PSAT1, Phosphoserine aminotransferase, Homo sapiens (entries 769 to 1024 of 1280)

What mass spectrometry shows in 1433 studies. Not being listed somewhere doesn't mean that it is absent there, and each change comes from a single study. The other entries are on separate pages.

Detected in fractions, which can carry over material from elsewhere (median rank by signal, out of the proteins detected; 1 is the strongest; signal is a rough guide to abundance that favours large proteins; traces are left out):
  LS1034 cells, culture medium | #230 of 5700 (1 study)
  COLO 205 cells, culture medium | #150 of 2200 (1 study)
  iPSC-derived astrocytes, extracellular vesicles | #190 of 3600 (1 study)
  H1650 cells, culture medium | #85 of 730 (1 study)
  white matter, extracellular vesicles | #190 of 3500 (1 study)
  MHCC97L cells, extracellular vesicles | #130 of 1500 (1 study)
  colorectal cancer cell lines, culture medium | #210 of 4100 (1 study)
  Brodmann area 39 cortex, sarkosyl-insoluble fraction | #120 of 1200 (1 study)
  RKO cells, culture medium | #160 of 2200 (1 study)
  C-33 A cells, cytoplasm | #160 of 2300 (1 study)
  K562 cells, NP-40-soluble fraction | #260 of 5400 (1 study)
  angular gyrus, Sarkosyl-soluble fraction | #230 of 4000 (1 study)
  MDA-MB-468 cells, culture medium | #180 of 2400 (1 study)
  hippocampus, lysis buffer extract | #250 of 4300 (1 study)
  adipose-derived mesenchymal stromal cells, culture medium | #240 of 3700 (2 studies, 170 to 320)
  frontal cortex, aggregate-depleted supernatant | #160 of 1500 (1 study)
  JEG-3 cells, extracellular vesicles (Homo sapiens with Zika virus) | #160 of 1600 (1 study)
  prefrontal cortex, large extracellular vesicles | #130 of 1100 (1 study)
  angular gyrus, sarkosyl-insoluble fraction | #370 of 7500 (1 study)
  Huh7 cells, cytoplasm | #320 of 5700 (1 study)
  MHCCLM3 cells, extracellular vesicles | #160 of 1500 (1 study)
  A431 cells, culture medium | #140 of 1100 (1 study)
  HEK293 cells, culture medium | #190 of 1900 (2 studies, 160 to 220)
  HT-29 cells, culture medium | #220 of 2200 (1 study)
  HNSCC cell lines, culture medium | #250 of 3000 (1 study)
  virions (Human betaherpesvirus 5 with Homo sapiens) | #240 of 2800 (1 study)
  fibroblasts, cytosol (Homo sapiens with Murine respirovirus) | #360 of 5900 (1 study)
  neuroblastoma tumoroids, culture medium | #170 of 1200 (1 study)
  fibroblasts, cytosol | #380 of 6100 (1 study)
  fibroblasts, culture medium | #180 of 1300 (1 study)
  H1299 cells, nuclear inclusions | #290 of 3300 (1 study)
  DiFi cells, supermeres | #170 of 1100 (2 studies, 100 to 230)
  bone marrow mesenchymal stromal cells, culture medium | #220 of 1900 (1 study)
  KM12L4a cells, culture medium | #270 of 2700 (1 study)
  iPSC-derived astrocytes, extracellular vesicles (Homo sapiens with JC polyomavirus) | #310 of 3600 (1 study)
  MDA-MB-231 cells, culture medium | #270 of 2700 (3 studies, 270 to 330)
  H522 cells, culture medium | #190 of 1300 (1 study)
  tumoroids, culture medium | #140 of 760 (1 study)
  NGP cells, plasma membrane | #390 of 5500 (1 study)
  spinal cord, insoluble fraction | #140 of 690 (1 study)
  MHCC97L cells, culture medium | #180 of 1100 (1 study)
  cingulate gyrus, sarkosyl-insoluble fraction | #180 of 1100 (1 study)
  adipocytes, culture medium | #220 of 1600 (1 study)
  LN-308 cells, culture medium | #180 of 1100 (1 study)
  HEK293T cells, microsomes | #450 of 6400 (1 study)
  cancer-associated fibroblasts, culture medium | #360 of 4100 (1 study)
  pancreatic ductal adenocarcinoma cells, secretome | #320 of 3100 (1 study)
  MIA PaCa-2 cells, culture medium | #300 of 2600 (2 studies, 230 to 370)
  prefrontal cortex, small extracellular vesicles | #120 of 440 (1 study)
  U937 cells, culture medium | #270 of 2100 (1 study)
  K562 cells, lysosomal insoluble fraction | #360 of 3600 (1 study)
  SW1573 cells, culture medium | #190 of 970 (1 study)
  SW480 cells, extracellular vesicles | #250 of 1600 (2 studies, 190 to 310)
  A549 cells, culture medium | #330 of 2900 (2 studies, 220 to 450)
  H1975 cells, culture medium | #220 of 1200 (1 study)
  HEK293F cells, cytosol | #340 of 2900 (1 study)
  substantia nigra, neuromelanin granules | #260 of 1800 (1 study)
  apoptotic bodies, extracellular vesicles | #300 of 2200 (1 study)
  Jurkat cells, extracellular vesicles | #430 of 4600 (1 study)
  stem cells from human exfoliated deciduous teeth, culture medium | #290 of 2100 (1 study)
  keratinocytes, culture medium | #260 of 1600 (1 study)
  MDA-MB-231 cells, cytosol | #420 of 4200 (1 study)
  frontal cortex, sarkosyl-insoluble fraction | #240 of 1400 (2 studies, 140 to 350)
  SUIT-2 cells, culture medium | #290 of 1900 (1 study)
  pancreatic cancer stem cells, culture medium | #250 of 1400 (1 study)
  brain microvascular endothelial cells, culture medium | #280 of 1700 (1 study)
  MIHA cells, extracellular vesicles | #280 of 1800 (1 study)
  foreskin fibroblasts, cytoplasm | #520 of 5900 (1 study)
  HEK293F cells, cytoplasm | #510 of 5700 (1 study)
  PANC-1 cells, culture medium | #320 of 2200 (2 studies, 260 to 380)
  pancreatic cancer cells, culture medium | #250 of 1300 (1 study)
  HEK293T cells, FUS droplets | #330 of 2400 (1 study)
  lung cancer cell lines, culture medium | #440 of 4100 (1 study)
  HPDE cells, culture medium | #310 of 2000 (1 study)
  primary hepatocytes, culture medium | #210 of 870 (1 study)
  MDA-MB-231 cells, sheddome supernatant | #330 of 2100 (1 study)
  T128 cells, cell surface | #380 of 2800 (1 study)
  pancreatic cancer cell lines, culture medium | #400 of 2900 (2 studies, 360 to 430)
  iPSC-derived astrocytes, culture medium | #410 of 3100 (1 study)
  frontal cortex, high-speed pellet | #240 of 1100 (1 study)
  Kelly cells, culture medium | #190 of 690 (1 study)
  liver, S9 fraction | #220 of 850 (1 study)
  brain, sarkosyl-insoluble fraction | #380 of 2500 (1 study)
  hippocampus, RIPA buffer extract | #490 of 4200 (1 study)
  iPSC-derived cortical neurons, insoluble fraction | #430 of 3200 (1 study)
  colorectal cancer organoids, culture medium | #460 of 3700 (1 study)
  DOK cells, migrasomes | #370 of 2300 (1 study)
  COLO 205 cells, extracellular vesicles | #360 of 2100 (1 study)
  PC-3 cells, extracellular vesicles | #470 of 3600 (1 study)
  pancreatic stellate cells, culture medium | #370 of 2100 (1 study)
  Expi293F cells, extracellular vesicles | #430 of 2900 (1 study)
  RPE1 cells, DNA-protein cross-links | #380 of 2200 (1 study)
  HCT116 cells, extracellular vesicles | #290 of 1200 (2 studies, 130 to 450)
  JEG-3 cells, extracellular vesicles | #330 of 1600 (1 study)
  HCT116 cells, cytoplasm | #460 of 3000 (2 studies, 300 to 620)
  kidney organoids, extracellular matrix | #500 of 3500 (1 study)
  MEG-01 cells, secretome | #410 of 2300 (1 study)
  cerebral cortex, synaptoneurosomes | #630 of 5400 (1 study)
  HD-MB03 cells, nucleus | #400 of 2200 (1 study)
  MDA-MB-231 cells, extracellular vesicles | #270 of 990 (2 studies, 240 to 300)
  HCT116 cells, nucleus | #520 of 3500 (1 study)
  brain, total lysate | #290 of 1100 (1 study)
  LoVo cells, extracellular vesicles | #400 of 2000 (1 study)
  dental pulp stem cells, culture medium | #430 of 2300 (1 study)
  kidney organoids, cellular fraction | #570 of 4100 (1 study)
  H2228 cells, culture medium | #330 of 1300 (1 study)
  HUVEC, culture medium | #510 of 3100 (1 study)
  BEAS-2B cells, cytoplasm | #570 of 3800 (1 study)
  liver, RIPA-soluble fraction | #440 of 2200 (1 study)
  LNCaP cells, extracellular vesicles | #590 of 3800 (1 study)
  HT-29 cells, extracellular vesicles | #460 of 2300 (1 study)
  THP-1 cells, culture medium | #430 of 2000 (1 study)
  blood serum, depleted of abundant proteins | #340 of 1200 (1 study)
  A549 cells, late endosomes (Homo sapiens with Influenza A virus) | #840 of 7200 (1 study)
  THP-1 macrophages, culture medium | #340 of 1200 (1 study)
  C91/PL cells, virions (Homo sapiens with Human T-lymphotropic virus 1) | #450 of 2100 (1 study)
  3D bone model, culture medium | #480 of 2300 (1 study)
  myotubes, culture medium | #510 of 2500 (1 study)
  fetal cortex cerebroids, insoluble extracellular matrix fraction | #520 of 2500 (1 study)
  brain white matter, myelin | #720 of 4600 (1 study)
  MOLM-14 cells, extracellular vesicles | #570 of 2800 (1 study)
  glomerulus, cellular fraction | #510 of 2300 (1 study)
  WI-26 fibroblasts, culture medium | #480 of 2000 (1 study)
  BxPC-3 cells, culture medium | #550 of 2600 (1 study)
  retinal pigment epithelium, mitochondria-enriched fraction | #710 of 4100 (1 study)
  HIPEC cells, extracellular vesicles | #560 of 2200 (1 study)
  HIPEC cells, extracellular vesicles (Homo sapiens with Human betaherpesvirus 5) | #570 of 2300 (1 study)
  seminal plasma, extracellular vesicles | #590 of 2200 (1 study)
  IMR-5 cells, plasma membrane | #830 of 4500 (1 study)
  KE-37 cells, centrosomes | #680 of 3000 (1 study)
  vascular smooth muscle cells, extracellular vesicles | #770 of 3900 (1 study)
  HEK293T cells, mitochondria | #660 of 2800 (1 study)
  retina, RIPA buffer extract | #860 of 4600 (1 study)
  SiHa cells, cytoplasm | #600 of 2200 (1 study)
  LAPC-4 cells, extracellular vesicles | #1000 of 5600 (1 study)
  SK-N-BE(2)-C cells, plasma membrane | #980 of 4900 (1 study)
  induced pluripotent stem cells, mitochondria-enriched membranes | #820 of 3300 (1 study)
  HBEC34-KT cells, culture medium | #1000 of 5000 (1 study)
  BLaER1 cells, chromatin | #1000 of 4800 (1 study)
  A549 cells, early endosomes (Homo sapiens with Influenza A virus) | #1200 of 7400 (1 study)
  NBL-S cells, plasma membrane | #1000 of 4800 (1 study)
  NLF cells, plasma membrane | #1000 of 4300 (1 study)
  fibroblasts, mitochondria-enriched membranes | #850 of 3100 (1 study)
  fetal cortex cerebroids, soluble ECM fraction | #830 of 2800 (1 study)
  HEK293 cells, nucleoplasm | #950 of 3700 (2 studies, 930 to 970)
  bronchial epithelial cells, mucus | #1000 of 4000 (1 study)
  engineered vascular tissue, soluble extract | #1600 of 8100 (1 study)
  nasal epithelial cells, mucus | #1200 of 4000 (1 study)
  engineered vascular tissue, ECM-enriched extract (guanidine) | #1700 of 7800 (1 study)
  neuroblastoma xenograft, plasma membrane | #1300 of 4400 (1 study)
  NB-EBC1 cells, plasma membrane | #1400 of 5000 (1 study)
  naive pluripotent stem cells, chromatin | #1600 of 5600 (1 study)
  IMR-90 cells, insoluble fraction | #2000 of 7300 (1 study)

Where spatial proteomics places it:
  cytosol | U2OS cells, Flp-In 293 cells, HFFF2 cells, HEK293 cells, THP-1 cells, iNeurons, HaCaT cells, iPSC-CMs, CFBE41o- cells, A549 cells

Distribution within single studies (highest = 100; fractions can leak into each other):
  PC-3 cells 100, RERF-LC-KJ cells 33, ABC-1 cells 16
  HCC1937 cells 100, HCC1187 cells 81, BT-549 cells 69, HCC70 cells 65, down to MCF7 cells 21
  CAL-51 cells 100, HCC1143 cells 87, HCC1419 cells 76, SUM149PT cells 73, down to MCF7 cells 26
  SUM185PE cells 100, BT-549 cells 55, HCC1937 cells 49, MDA-MB-231 cells 48, down to HCC2157 cells 21
  induced pluripotent stem cells 100, neural progenitor cells 31, cortical neurons 14
  hepatocytes 100, hepatic stellate cells 39, liver sinusoidal endothelial cells 7, Kupffer cells 1
  induced pluripotent stem cells 100, HT-29 cells 31, RKO cells 22
  embryonic stem cells 100, embryoid bodies 85, foreskin fibroblasts 52
  embryonic stem cells 100, foreskin fibroblasts 50, embryoid bodies 46
  ACHN cells 100, A-498 cells 58, Caki-2 cells 50, Caki-1 cells 38, down to ECRF24 cells 17
  HCC1937 cells 100, BT-20 cells 30, T47D cells 24, MDA-MB-415 cells 21, down to MCF7 cells 2
  MV4-11 cells 100, MOLM-13 cells 94, SIG-M5 cells 91, U-937 cells 63, down to PL-21 cells 1
  G-361 cells 100, A375 cells 80, RPMI-7951 cells 78, SK-MEL-3 cells 56, down to SH-4 cells 4
  COR-L24 cells 100, KYSE-270 cells 21, SU.86.86 cells 15, TT cells 11
  MIA PaCa-2 cells 100, PL45 cells 44, Hs 766T cells 32, AsPC-1 cells 8
  2102Ep cells 100, embryonic stem cells 81, foreskin fibroblasts 8
  MKN cells 100, NUGC cells 90, HFE cells 46
  induced pluripotent stem cells 100, iPSC-derived endothelial cells 37, HUVEC 7
  Jurkat cells 100, CAL-33 cells 90, HEK293T cells 61, SK-N-AS cells 22
  HCT116 cells 100, HEK293T cells 76, RPE1 cells 58, U2OS cells 30
  HuH-6 cells 100, Hep3B cells 44, HepG2 cells 41, Huh7 cells 29, down to PH5CH hepatocytes 5
  Jurkat cells 100, K562 cells 98, SK-MEL-147 cells 81, SK-MEL-2 cells 75, down to MCF7 cells 5
  U266 cells extracellular vesicles 100, MM.1S cells extracellular vesicles 68, H929 cells extracellular vesicles 33
  Panc 10.05 cells 100, MIA PaCa-2 cells 70, PANC-1 cells 63, HPAC cells 43, down to AsPC-1 cells 22
  HepG2 cells 100, LNCaP cells 62, RKO cells 33, Jurkat cells 33, down to MCF7 cells 8
  Huh-6 cells 100, Hep3B cells 44, HepG2 cells 41, Huh7 cells 29, down to PH5CH cells 5
  pancreatic stellate cells 100, PANC-1 and stellate cell co-culture 52, PANC-1 cells 35
  A2780 cells 100, IGROV1 cells 64, OVSAHO cells 51, NIH:OVCAR-3 cells 41, down to JHOC-5 cells 10
  fractions of neural stem cells: cytosol 100, whole 91, nucleus 20
  MOLM-16 cells 100, NOMO-1 cells 63, K562 cells 37
  BT-549 cells 100, MCF10A cells 60, MDA-MB-231 cells 40
  fractions of HEK293T cells: whole 100, microsomes 83, REEP5-positive ER membrane vesicles 53

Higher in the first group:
  long-term zinc treatment vs untreated [human 22Rv1 prostate cancer cells]: 2x (n=3)
  BRAF inhibitor-resistant vs sensitive A375 cells [human A375 melanoma cells]: 2.1x (n=3)
  tunicamycin vs untreated, in parental cells [human A375 melanoma cells]: 2.2x (n=3, technical repeats)
  gefitinib (48 h) vs untreated, both with BCL6 siRNA [human A431 epidermoid carcinoma cells]: 1.4x (n=3)
  actinomycin D + nutlin-3a vs untreated [human A549 lung carcinoma cells (lysate)]: 1.7x (n=3)
  RTCB knockout vs non-targeting control, both pre-treated with interferon alpha [human A549 lung adenocarcinoma cells pre-treated with interferon alpha]: 1.7x (n=4)
  tubercidin vs DMSO, SARS-CoV infected [human A549-ACE2 cells]: 1.5x (n=4)
  tubercidin vs DMSO, SARS-CoV-2 infected [human A549-ACE2 cells]: 1.6x (n=4)
  LPS (24 h) vs untreated [differentiated polarized monolayers of human ARPE-19 cells]: 2.6x (n=3)
  osteogenic induction for 14 days vs growth medium (day 0), control shRNA cells [human ASC/TERT1 adipose-derived mesenchymal stem cells carrying a control shRNA vector]: 1.6x (n=3)
  EBV infection (2 days) vs uninfected [primary B cells isolated from human peripheral blood and cultured]: 3.9x (n=3)
  EBV infection (4 days) vs uninfected [primary B cells isolated from human peripheral blood and cultured]: 4.2x (n=3)
  EBV infection (7 days) vs uninfected [primary B cells isolated from human peripheral blood and cultured]: 3.7x (n=3)
  EBV infection (14 days) vs uninfected [primary B cells isolated from human peripheral blood and cultured]: 4.2x (n=3)
  EBV infection (28 days) vs uninfected [primary B cells isolated from human peripheral blood and cultured]: 5.3x (n=3)
  urban particulate matter (125 µg/mL, 24 h) vs unexposed [cytoplasmic fraction of human BEAS-2B bronchial epithelial cells]: 3.9x (n=3)
  chronic granulomatous disease vs healthy [purified blood neutrophil granulocytes from humans]: 2.7x (n=5)
  leukocyte adhesion deficiency vs healthy [purified blood neutrophil granulocytes from humans]: 5.4x (n=3)
  COVID-19 patients vs healthy controls [high-abundance-protein-depleted serum from adult humans]: 1.4x (n=7)
  c9+FTLD-TDP vs healthy control [brain tissue from human donors]: 1.7x (n=10)
  KIF3A knockdown vs control siRNA [human BT-12 atypical teratoid/rhabdoid tumor cells]: 1.6x (n=4)
  BT-549 triple-negative breast cancer cells vs non-tumorigenic MCF-10A cells [human BT-549 breast cancer cells vs human MCF-10A breast epithelial cells]: 1.7x (n=9)
  RS-35d (20 µM, 24 h) vs DMSO vehicle [human BxPC-3 pancreatic ductal adenocarcinoma cells]: 1.5x (n=3)
  SARS-CoV-2 infection (24 h) vs mock [human Calu-3 cells]: 1.7x (n=3)
  anti-CD3/CD28 activation (12 h) vs unstimulated [human CD4+ T cells isolated from peripheral blood]: 6.7x (n=3)
  day 120 vs day 0 of differentiation [human cerebral organoids derived from stem cells]: 1.5x (n=4)
  48 h after BCR stimulation vs before stimulation [primary chronic lymphocytic leukemia B cells from peripheral blood of patients, cultured ex vivo]: 72x (n=6)
  colorectal cancer tumor vs adjacent normal tissue [colon tissue from colorectal cancer patients]: 2.8x (n=45)
  colorectal cancer vs adenoma [colorectal carcinoma tissue vs colorectal adenoma tissue]: 1.8x (n=30)
  colorectal adenocarcinoma vs matched benign colonic mucosa [colorectal adenocarcinoma tissue of colorectal cancer patients vs colonic mucosa of colorectal cancer patients]: 3.2x (n=15)
  1% O2 vs 20% O2 for 7 days [primary human coronary artery endothelial cells cultured for 7 days]: 2x (n=5)
  covalent PIN1 inhibitor CL41 vs DMSO [cultured human cells]: 1.3x (n=2)
  30 days of differentiation vs undifferentiated stem cells [human neocortex-derived neuroepithelial stem cell cultures]: 1.8x (n=3)
  60 days of differentiation vs undifferentiated stem cells [human neocortex-derived neuroepithelial stem cell cultures]: 1.7x (n=3)
  90 days of differentiation vs undifferentiated stem cells [human neocortex-derived neuroepithelial stem cell cultures]: 2.5x (n=3)
  120 days of differentiation vs undifferentiated stem cells [human neocortex-derived neuroepithelial stem cell cultures]: 1.7x (n=2)
  GC7 vs untreated [human DU145 prostate cancer cells]: 1.8x (n=3)
  late basophilic stage vs proerythroblast/early basophilic stage [FACS-sorted erythroid cells from in vitro differentiation of human CD34+ hematopoietic stem and progenitor cells]: 1.7x (n=4)
  polychromatophilic stage vs late basophilic stage [FACS-sorted erythroid cells from in vitro differentiation of human CD34+ hematopoietic stem and progenitor cells]: 2x (n=4)
  auranofin vs untreated control [human HCT116 colorectal carcinoma cells]: 1.5x (n=3)
  auxin-induced UPF1 depletion (15 h) vs DMSO [human HCT116 cells with auxin-inducible degron-tagged UPF1]: 1.5x (n=5)
  auxin-induced UPF1 depletion (18 h) vs DMSO [human HCT116 cells with auxin-inducible degron-tagged UPF1]: 1.6x (n=5)
  auxin-induced UPF1 depletion (24 h) vs DMSO [human HCT116 cells with auxin-inducible degron-tagged UPF1]: 1.7x (n=4)
  Httex1 72Q-GFP vs GFP alone [urea-soluble insoluble fraction of human HEK293 cells transfected with huntingtin exon 1 constructs]: 4.3x (n=3)
  MRPS27 knockout vs wild type [human HEK293 cells]: 1.9x (n=4)
  ATP5MG-tFT expression vs no fusion protein [human HEK293 Flp-In T-REx cells]: 2.6x (n=4)
  ATP5MG-tFT vs ILE-Deg-tFT expression [human HEK293 Flp-In T-REx cells]: 2.1x (n=4)
  MFN2 knockout vs wild type [human HEK293 cells]: 1.6x (n=5)
  SDHA knockout vs control [human HEK293 cells]: 1.7x (n=3)
  doxycycline-induced SPG7 E409Q vs uninduced (DMSO) [human HEK cells with inducible His-tagged SPG7]: 1.8x (n=5)
  TSPAN2 overexpression vs CD63 overexpression [extracellular vesicles from human HEK-293T cells]: 2.1x (n=3)
  DMAC1 knockout vs wild type [human HEK293T cells]: 1.9x (n=3)
  NDUFA8 knockout vs wild type [human HEK293T cells]: 2x (n=3)
  NDUFAF1 knockout vs wild type [human HEK293T cells]: 1.6x (n=3)
  NDUFAF4 knockout vs wild type [human HEK293T cells]: 2.1x (n=3); this study has 3 more such comparisons
  15 µM BI8626 (24 h) vs DMSO vehicle [human HEK293T cells]: 1.7x (n=4)
  cysteine-free medium vs complete medium (24 h) [human HEK293T cells]: 2.4x (n=4)
  MG132 vs DMSO in cysteine-free medium [human HEK293T cells]: 1.7x (n=4)
  MLN4924 vs DMSO in cysteine-free medium [human HEK293T cells]: 2x (n=4)
  cysteine-free vs cysteine-containing medium, LRRC58 siRNA [human HEK293T cells]: 2.5x (n=3)
  0.2 mM CoCl2 (24 h) vs untreated [human HEK293T cells]: 1.5x (n=3)
  14 days on 2D polystyrene vs day 0 [CD34-positive hematopoietic stem cells from mobilized peripheral blood of healthy donors, expanded in vitro]: 1.7x (n=4)
  14 days on 3D PDMS scaffolds vs day 0 [CD34-positive hematopoietic stem cells from mobilized peripheral blood of healthy donors, expanded in vitro]: 1.6x (n=4)
  day 11 vs day 7 of culture [human hematopoietic stem cells cultured ex vivo]: 3.8x (n=4)
  PNPLA3-I148M vs wild-type PNPLA3, both treated with oleic acid for 16 h [human Hep3B hepatoma cells with endogenous PNPLA3 (HiBiT-tagged)]: 1.4x (n=8)
  10 µM tebufenpyrad vs DMSO solvent control, 24 h [culture medium of differentiated human HepaRG cells]: 3.8x (n=3)
  HNF4A DNA-binding domain deletion vs wild type, at day 9 [hepatic progenitor cells (day 9 of differentiation) derived from human embryonic stem cells]: 1.8x (n=4)
  HK83 Δtle5 Δglh vs wild-type HK83, both with A. actinomycetemcomitans JP2 [immortalized human gingival keratinocyte HGEK-16 cells]: 1.7x (n=6)
  PHD2 and GSTP1 double knockout vs control [human HT29 colorectal cancer cells]: 2.1x (n=3)
  25 µM mitragynine (24 h) vs DMSO vehicle [human HT-29 colorectal adenocarcinoma cells]: 2.3x (n=5)